**SASH1 (SAM and SH3 domain-containing protein 1), Homo sapiens (entries 1 to 161 of 323)**

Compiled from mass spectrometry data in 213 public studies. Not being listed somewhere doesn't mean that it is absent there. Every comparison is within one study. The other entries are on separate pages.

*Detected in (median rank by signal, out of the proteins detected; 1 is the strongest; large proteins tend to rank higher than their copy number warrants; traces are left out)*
- iPSC-derived retinal pigment epithelium: #860 of 7600 (1 study)
- 1BR3-hTERT cells: #1100 of 7400 (1 study)
- SK-MEL-28 cells: #1400 of 11000 (1 study)
- foreskin fibroblasts: #1200 of 7200 (1 study)
- MelJuSo cells: #1100 of 6700 (1 study)
- soleus muscle: #1100 of 5800 (1 study)
- osteoblasts: #1300 of 7100 (1 study)
- fibroblasts (Homo sapiens with Murine respirovirus): #1400 of 7300 (1 study)
- HFFF2 cells: #1600 of 6700 (1 study)
- MD55A3 cells: #1700 of 7700 (1 study)
- dermal microvascular endothelial cells: #1700 of 6500 (1 study)
- HFFF-TERT fibroblasts (Homo sapiens with human cytomegalovirus): #1700 of 5800 (1 study)
- WM239A cells: #1900 of 7200 (1 study)
- umbilical vein endothelial cells: #1700 of 6200 (2 studies, 580 to 2900)
- synovial fibroblasts: #1400 of 4100 (2 studies, 720 to 2100)
- mesangial cells: #1900 of 6800 (1 study)
- HFFF-TERT fibroblasts (Homo sapiens with Vaccinia virus): #1900 of 6900 (2 studies, 1400 to 2400)
- HFFF-TERT fibroblasts: #1900 of 6900 (2 studies, 1400 to 2500)
- GSC456 glioblastoma stem cells: #1900 of 7000 (1 study)
- THP-1 macrophages (Homo sapiens with Vaccinia virus): #2000 of 7200 (1 study)
- GAMG cells: #2100 of 7400 (1 study)
- THP-1 macrophages: #1800 of 5200 (4 studies, 1700 to 2000)
- LM2 cells: #2200 of 7400 (1 study)
- U-87 MG cells: #2300 of 7900 (2 studies, 1300 to 3300)
- esophagus: #2000 of 6000 (1 study)
- DKFZ-BT40 cells: #2000 of 5600 (1 study)
- BT40 cells: #1900 of 4600 (1 study)
- synovial membrane: #2300 of 7000 (1 study)
- heart left ventricle: #2000 of 5300 (2 studies, 150 to 3900)
- MEL202 R625G-DEG cells: #2500 of 7900 (1 study)
- NCI-H1568 cells: #2400 of 7200 (1 study)
- high-grade glioma: #2000 of 4600 (1 study)
- SGBS preadipocytes: #1500 of 2600 (1 study)
- embryoid bodies: #2700 of 7200 (1 study)
- bone marrow mesenchymal stem cells: #2400 of 5500 (2 studies, 2000 to 2800)
- lentoid bodies: #3100 of 8700 (1 study)
- kidney tubules: #2400 of 5000 (1 study)
- lung endothelial cells: #3100 of 8500 (1 study)
- 1321N1 cells: #3600 of 11000 (1 study)
- D283 Med cells: #3400 of 9600 (1 study)
- cultured adipocytes: #2700 of 6000 (1 study)
- brown adipocytes: #2000 of 3100 (1 study)
- bone marrow mesenchymal stromal cells: #2700 of 5800 (1 study)
- 451Lu cells: #2300 of 4000 (1 study)
- HFFF2 cells (Homo sapiens with Human betaherpesvirus 5): #3000 of 6800 (1 study)
- kidney endothelial cells: #3400 of 8500 (1 study)
- fibroblasts: #3000 of 6800 (5 studies, 1400 to 3900)
- skin fibroblasts: #2400 of 4400 (7 studies, 1600 to 3800)
- blood outgrowth endothelial cells: #3400 of 8300 (1 study)
- brain endothelial cells: #3400 of 8500 (1 study)
- lung microvascular endothelial cells: #2500 of 4600 (1 study)
- HFFF-TERT fibroblasts (Homo sapiens with Human betaherpesvirus 5): #3100 of 7000 (2 studies, 2600 to 3600)
- cardiac fibroblasts: #2400 of 3900 (1 study)
- skeletal muscle myotubes: #2200 of 3400 (2 studies, 2000 to 2400)
- CA1 region of hippocampus: #2800 of 5300 (1 study)
- iPSC-derived macrophages: #3300 of 7200 (2 studies, 3000 to 3600)
- dermal fibroblasts: #2900 of 5800 (7 studies, 1200 to 3600)
- aortic endothelial cells: #3600 of 8600 (1 study)
- hippocampus: #2800 of 5300 (1 study)
- white matter: #3200 of 6900 (1 study)
- meibomian gland carcinoma cells: #2400 of 3800 (1 study)
- aortic smooth muscle cells: #2800 of 5300 (1 study)
- liver endothelial cells: #3700 of 8400 (1 study)
- coronary artery smooth muscle cells: #2500 of 3800 (1 study)
- endothelial colony forming cells: #3600 of 8300 (1 study)
- renal proximal tubular epithelial cells (Homo sapiens with BK polyomavirus): #3500 of 7500 (1 study)
- myotubes: #2800 of 4800 (1 study)
- renal proximal tubular epithelial cells: #3500 of 7500 (1 study)
- trophectoderm-like cells: #3700 of 8600 (1 study)
- LPS141 cells: #3300 of 6600 (1 study)
- placenta barrier model: #3400 of 7000 (1 study)
- THP-1 cells: #3400 of 7100 (1 study)
- retinal pigment epithelium: #3400 of 7100 (1 study)
- urothelial cells: #3500 of 7500 (1 study)
- DKFZ-BT66 cells: #3100 of 5700 (1 study)
- cardiac endothelial cells: #3800 of 8400 (1 study)
- fibroblasts (Homo sapiens with human cytomegalovirus): #3400 of 6600 (1 study)
- urothelial cells (Homo sapiens with BK polyomavirus): #3600 of 7500 (1 study)
- mesenchymal stem cells: #3500 of 6900 (2 studies, 1700 to 5200)
- osteosarcoma cells: #3500 of 7100 (1 study)
- MRC-5 cells (Homo sapiens with Simian adenovirus Y25 with Severe acute respiratory syndrome coronavirus 2): #3200 of 5900 (1 study)
- MRC-5 cells: #3300 of 5900 (1 study)
- articular chondrocytes: #3600 of 7200 (1 study)
- PC-3 cells: #3900 of 8300 (2 studies, 2200 to 5600)
- giant cell tumor of bone cells: #3600 of 7000 (1 study)
- dental pulp stem cells: #2800 of 4400 (1 study)
- BJ-5ta cells: #3500 of 6400 (1 study)
- embryonic stem cells: #4200 of 9300 (2 studies, 3900 to 4400)
- HFF-1 cells: #3400 of 6000 (2 studies, 2000 to 4800)
- HUVEC: #4000 of 8500 (3 studies, 2300 to 5000)
- prefrontal cortex: #4100 of 8500 (1 study)
- valve interstitial cells: #3900 of 7600 (1 study)
- A431 cells: #4000 of 7900 (1 study)
- COR-L24 cells: #4200 of 8500 (1 study)
- AML cells: #3700 of 6600 (1 study)
- iPSC-derived astrocytes (Homo sapiens with JC polyomavirus): #4000 of 7600 (1 study)
- Huh7 cells: #4800 of 11000 (1 study)
- MCF7 cells: #4200 of 8300 (3 studies, 3200 to 5600)
- tumor: #3600 of 6200 (1 study)
- MDA-MB-468 cells: #4400 of 8800 (2 studies, 3600 to 5100)
- iPSC-derived neuronal cells: #4100 of 7600 (1 study)
- EA.hy926 cells: #4200 of 7900 (2 studies, 4000 to 4400)
- sperm: #3400 of 5000 (1 study)
- TIG-3 cells: #3900 of 6700 (1 study)
- MM6 cells: #3700 of 5900 (1 study)
- cultured breast cell line: #4000 of 6900 (1 study)
- SaOS-2 cells: #4100 of 7000 (1 study)
- HepG2 cells: #4300 of 7800 (5 studies, 2100 to 5900)
- SIG-M5 cells: #3800 of 5800 (1 study)
- iPSC-derived microglia: #4000 of 6700 (2 studies, 3600 to 4500)
- iPSC-derived myoblasts: #3800 of 5700 (1 study)
- kidney tubular epithelial cells: #4800 of 9200 (1 study)
- LS180 cells: #5200 of 11000 (1 study)
- bronchial epithelial cells: #3700 of 5500 (1 study)
- hTERT RPE-1 cells: #4500 of 7800 (2 studies, 4000 to 4900)
- liver sinusoidal endothelial cells: #4200 of 6800 (1 study)
- LNCaP cells: #4700 of 8800 (1 study)
- HaCaT cells: #4600 of 8400 (1 study)
- MCF7 and T47D cells: #4400 of 7400 (1 study)
- hepatic stellate cells: #4100 of 6400 (1 study)
- bronchial epithelial cells (Homo sapiens with Severe acute respiratory syndrome-related coronavirus): #3800 of 5400 (1 study)
- OCI-AML2 cells: #4000 of 6100 (1 study)
- MOLM-13 cells: #4500 of 7600 (2 studies, 3600 to 5400)
- K029A cells: #4300 of 6600 (1 study)
- metastatic pancreatic ductal adenocarcinoma tumor: #4400 of 7000 (1 study)
- NCI-H660 cells: #5100 of 9500 (1 study)
- HEK293 cells: #4900 of 8700 (7 studies, 2400 to 6000)
- A375 cells: #4800 of 8100 (3 studies, 3500 to 5400)
- pancreatic neuroendocrine neoplasm: #4400 of 7000 (1 study)
- MV4-11 cells: #4800 of 8100 (2 studies, 4200 to 5400)
- ovarian clear cell carcinoma cells: #4200 of 6100 (1 study)
- DAOY cells: #4500 of 7000 (1 study)
- HCT116 cells: #5400 of 9900 (2 studies, 5300 to 5400)
- HT-29 cells: #4500 of 6800 (1 study)
- BT-20 cells: #4900 of 8100 (1 study)
- melanoma cells: #4700 of 7400 (1 study)
- BT-549 cells: #4700 of 7200 (2 studies, 4600 to 4700)
- RKO cells: #4800 of 7400 (1 study)
- HT-1080 cells: #5200 of 8900 (1 study)
- SK-MEL-2 cells: #4500 of 6600 (1 study)
- T47D cells: #4600 of 6900 (1 study)
- SK-MEL-147 cells: #5000 of 8000 (1 study)
- organotypic epidermis: #4700 of 6700 (1 study)
- HEK293T cells: #5000 of 7600 (3 studies, 3600 to 6600)
- NCI-H2030 cells: #5100 of 7900 (1 study)
- induced pluripotent stem cells: #5100 of 7900 (8 studies, middle half 3900 to 5300)
- MDA-MB-231 cells: #5600 of 9300 (4 studies, 2700 to 6400)
- ARPE-19 cells: #5300 of 8300 (1 study)
- BLM cells: #5200 of 7700 (1 study)
- TT cells: #5400 of 8100 (1 study)
- OPM-2 cells: #5500 of 8100 (1 study)
- IMR-90 cells: #5700 of 8500 (1 study)
- HAP1 cells: #5900 of 8600 (3 studies, 4800 to 6400)
- pancreatic tumor: #5800 of 8200 (2 studies, 5300 to 6200)
- prostate cancer cells: #6300 of 9600 (1 study)
- head and neck squamous cell carcinoma tumor: #6100 of 9200 (1 study)
- lymphoma cell lines: #6300 of 9100 (1 study)

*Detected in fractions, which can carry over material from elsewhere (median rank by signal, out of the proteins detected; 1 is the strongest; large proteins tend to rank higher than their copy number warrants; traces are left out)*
- fibroblasts, cytosol: #740 of 6100 (1 study)
- fibroblasts, cytosol (Homo sapiens with Murine respirovirus): #730 of 5900 (1 study)
- fibroblasts, organelles (Homo sapiens with Murine respirovirus): #1900 of 6700 (1 study)
- fibroblasts, organelles: #2000 of 6700 (1 study)